Growth/differentiation factor 8 (MSTN) in Homo sapiens

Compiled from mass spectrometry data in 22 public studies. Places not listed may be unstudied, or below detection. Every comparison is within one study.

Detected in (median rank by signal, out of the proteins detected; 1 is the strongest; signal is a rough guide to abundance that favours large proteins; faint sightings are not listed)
  vitreous humor | rank 300 of 640 (1 study)
  RH36 cells | rank 860 of 4300 (1 study)
  aqueous humor | rank 490 of 1100 (3 studies, 430 to 560)
  cerebrospinal fluid | rank 700 of 1200 (8 studies, middle half 510 to 760)
  RD cells (Homo sapiens with Enterovirus A71) | rank 1100 of 2600 (1 study)
  MO3.13 cells | rank 1300 of 2600 (2 studies, 1200 to 1300)
  urine | rank 1000 of 1500 (1 study)
  RD cells | rank 4900 of 7700 (2 studies, 2600 to 7100)

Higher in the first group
  STAU1 knockdown vs control, in human RD embryonal rhabdomyosarcoma cells: 3.3-fold (n=3)

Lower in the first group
  COVID-19 patients vs healthy controls, in high-abundance-protein-depleted serum from adult humans: 1.4-fold (n=7)
  subarachnoid hemorrhage vs control, in cerebrospinal fluid from human patients: 1.5-fold (n=4)
  iPSC 201B7 vs parental dermal fibroblasts, in human induced pluripotent stem cells 201B7 vs human dermal fibroblasts HDF1388 in culture: 14-fold (n=3)
  TGF-β1 vs untreated, in conditioned medium of human LX-2 hepatic stellate cell line: 2.3-fold (n=4)